Saccharomyces cerevisiae RAD5 – DNA repair protein RAD5

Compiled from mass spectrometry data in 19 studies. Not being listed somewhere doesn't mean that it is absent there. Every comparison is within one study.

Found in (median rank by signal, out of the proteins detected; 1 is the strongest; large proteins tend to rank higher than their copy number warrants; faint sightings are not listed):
cultured cells  #1900 of 3800 (11 studies, middle half 1000 to 2400)

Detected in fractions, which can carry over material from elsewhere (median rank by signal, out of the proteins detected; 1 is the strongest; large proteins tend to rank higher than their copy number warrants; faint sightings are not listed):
cultured cells, chromatin  #560 of 4300 (2 studies, 230 to 880)
cultured cells, vacuolar membrane  #640 of 2600 (1 study)
cultured cells, nucleus  #1000 of 3400 (1 study)

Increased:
PMR1 deletion vs wild type, in Saccharomyces cerevisiae cells grown on synthetic minimal glucose medium for 24 h: 1.3-fold (n=3)
oleate vs glucose as carbon source, in whole cells of Saccharomyces cerevisiae strain BY4741: 3-fold (n=4)

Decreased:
37 °C for 30 min vs 25 °C, in Saccharomyces cerevisiae cultures (total lysate): 2-fold (n=3)
desiccated and rehydrated soluble fraction vs total lysate, in clarified lysate of Saccharomyces cerevisiae BY4742 cells from log-phase culture: 1.7-fold (n=3)

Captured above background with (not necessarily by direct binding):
GFP-Sgt1 pull-down vs GFP alone, at 30 °C, in anti-GFP pull-downs from Saccharomyces cerevisiae cells expressing GFP or GFP-Sgt1: 2.6-fold (n=4)

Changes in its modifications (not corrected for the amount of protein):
S130 phosphorylation (P32849): starvation vs exponential growth, in Saccharomyces cerevisiae BY4741 cells: 3.7-fold lower (n=2)
S146 phosphorylation (P32849): starvation vs exponential growth, in Saccharomyces cerevisiae BY4741 cells: quantified only in Exponential (n=2)